## Homo sapiens LYL1, Protein lyl-1 [P12980]

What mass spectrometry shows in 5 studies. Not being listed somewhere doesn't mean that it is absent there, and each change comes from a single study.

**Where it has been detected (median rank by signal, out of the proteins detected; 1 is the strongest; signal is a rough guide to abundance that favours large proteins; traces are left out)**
leukemic stem/progenitor cells; no. 4100 of 7800 (1 study)
mobilized peripheral blood CD34+ cells; no. 4300 of 8300 (1 study)
TEX cells; no. 4000 of 6800 (1 study)

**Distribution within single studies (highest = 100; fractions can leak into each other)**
PEER cells 100, NALL-1 cells 98, BE-13 cells 97, COG-LL-355h cells 96, down to MOLT-3 cells 18

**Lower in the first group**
14 days on 2D polystyrene vs day 0 — CD34-positive hematopoietic stem cells from mobilized peripheral blood of healthy donors, expanded in vitro — 2.4x (n=4)
14 days on 3D PDMS scaffolds vs day 0 — CD34-positive hematopoietic stem cells from mobilized peripheral blood of healthy donors, expanded in vitro — 2.6x (n=4)

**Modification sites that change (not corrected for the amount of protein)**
S260 phosphorylation (P12980): orthochromatic stage vs polychromatophilic stage — FACS-sorted erythroid cells from in vitro differentiation of human CD34+ hematopoietic stem and progenitor cells — 3.2x lower (n=4)
S276 phosphorylation (P12980): orthochromatic stage vs polychromatophilic stage — FACS-sorted erythroid cells from in vitro differentiation of human CD34+ hematopoietic stem and progenitor cells — 3x lower (n=4)